Polycomb group RING finger protein 3 (PCGF3) in Homo sapiens

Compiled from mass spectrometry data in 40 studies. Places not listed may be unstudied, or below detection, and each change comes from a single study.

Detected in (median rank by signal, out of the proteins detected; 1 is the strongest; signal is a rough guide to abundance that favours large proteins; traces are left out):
* A375 cells | no. 3600 of 8500 (2 studies, 2100 to 5100)
* Flp-In T-REx 293 cells | no. 3700 of 8300 (1 study)
* HEK293 Flp-In cells | no. 4200 of 8400 (1 study)
* HEK293 cells | no. 4800 of 8500 (6 studies, 3900 to 5600)
* iPSC-derived dopaminergic neurons | no. 5300 of 8800 (1 study)
* HAP1 cells | no. 5300 of 8500 (2 studies, 4900 to 5700)
* hESC-derived organoids | no. 4900 of 7200 (1 study)
* induced pluripotent stem cells | no. 5300 of 8000 (1 study)
* HEK293T cells | no. 5400 of 8100 (4 studies, 3200 to 5800)
* iPSC-derived cardiomyocytes | no. 6300 of 11000 (1 study)
* SH-SY5Y cells | no. 5700 of 8900 (2 studies, 5400 to 6000)
* Merkel cell carcinoma xenograft tumor (Homo sapiens with Mus musculus) | no. 6300 of 11000 (1 study)
* prostate cancer cells | no. 6000 of 9600 (1 study)
* IMR-90 cells | no. 6000 of 8800 (1 study)

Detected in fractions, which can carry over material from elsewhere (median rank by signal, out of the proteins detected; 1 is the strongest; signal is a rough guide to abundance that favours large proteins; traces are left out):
* HEK293F cells, nucleus | no. 1500 of 5100 (1 study)

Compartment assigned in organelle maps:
* nucleus | NCI-H1975 cells, NCI-H2009 cells, Flp-In 293 cells

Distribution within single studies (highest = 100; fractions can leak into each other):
* MCF7 cells 100, HCC70 cells 72, HCC1187 cells 66, LCC2 cells 64, down to HCC1937 cells 50
* MCF7 cells 100, HCC1419 cells 93, MDA-MB-157 cells 81, BT-20 cells 77, down to CAL-51 cells 50
* ALL-PO cells 100, KARPAS-45 cells 79, COG-LL-332h cells 73, Kasumi-10 cells 73, down to DND-41 cells 24

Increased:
* day 1 vs day 0 of neuronal differentiation — H9 human embryonic stem cells differentiating into induced neurons by NGN2 induction — 1.5-fold (n=2)
* day 2 vs day 0 of neuronal differentiation — H9 human embryonic stem cells differentiating into induced neurons by NGN2 induction — 1.9-fold (n=2)
* day 4 vs day 0 of neuronal differentiation — H9 human embryonic stem cells differentiating into induced neurons by NGN2 induction — 2.4-fold (n=2)
* day 6 vs day 0 of neuronal differentiation — H9 human embryonic stem cells differentiating into induced neurons by NGN2 induction — 2.9-fold (n=2); this study has 3 more such comparisons
* day 7 of neuronal induction vs undifferentiated iPSCs — human iPSC-derived cells carrying doxycycline-inducible NGN2, cultured feeder-free — 2.1-fold (n=3)
* day 14 of neuronal induction vs undifferentiated iPSCs — human iPSC-derived cells carrying doxycycline-inducible NGN2, cultured feeder-free — 1.7-fold (n=3)
* day 17 of differentiation vs day 0 — human induced pluripotent stem cells differentiated into keratinocytes in culture — 1.7-fold (n=5)
* day 3 of neuronal differentiation vs undifferentiated iPSCs — human KOLF2.1J iPSCs differentiated into neurons in culture — 2.6-fold (n=5)
* day 7 of neuronal differentiation vs undifferentiated iPSCs — human KOLF2.1J iPSCs differentiated into neurons in culture — 1.7-fold (n=5)
* day 10 of neuronal differentiation vs undifferentiated iPSCs — human KOLF2.1J iPSCs differentiated into neurons in culture — 1.7-fold (n=5)
* day 7 of differentiation vs day 0 iPSCs — human Ff-I01 iPSCs differentiated into hepatocyte-like cells in 2D culture — 1.7-fold (n=3)
* large cell neuroendocrine carcinoma vs adenocarcinoma — early-stage non-small cell lung cancer tumours — 1.6-fold (n=10)
* 2% DMSO vs N2B27 medium without DMSO — human naive pluripotent stem cells differentiated in 2D culture toward trophectoderm — 1.7-fold

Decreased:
* gefitinib-resistant HCC827/GR vs parental HCC827 — human HCC827 lung adenocarcinoma cells — quantified only in HCC827 parental (n=3)
* IFN-γ (24 h) vs no IFN-γ, both with PTP4A1 siRNA — human NCI-H1944 lung adenocarcinoma cells — 1.3-fold (n=3)
* IFN-γ (48 h) vs no IFN-γ, both with PTP4A1 siRNA — human NCI-H1944 lung adenocarcinoma cells — 1.4-fold (n=3)
* compound T (48 h) vs DMSO — human NCI-H660 cells — 1.6-fold (n=3)

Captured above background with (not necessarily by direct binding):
* RING1B pull-down vs IgG control, cycling cells — anti-RING1B pull-downs from human fibroblasts vs anti-IgG pull-downs from human fibroblasts — quantified only in Cycling RING1B (n=3)
* RING1B pull-down vs IgG control, quiescent cells — anti-RING1B pull-downs from human fibroblasts vs anti-IgG pull-downs from human fibroblasts — quantified only in Quiescent RING1B (n=3)
* PSMA4-miniTurbo pull-down vs miniTurbo-only control pull-down, both untreated — streptavidin pull-downs of biotinylated proteins from human HEK293 (Flp-In T-REx) cells expressing PSMA4-miniTurbo vs streptavidin pull-downs of biotinylated proteins from human HEK293 (Flp-In T-REx) cells expressing miniTurbo alone — 3.3-fold (n=4)

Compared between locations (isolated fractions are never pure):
* nuclear fraction vs cytoplasmic fraction — Homo sapiens HEK293F cells — quantified only in nucleus input (n=4)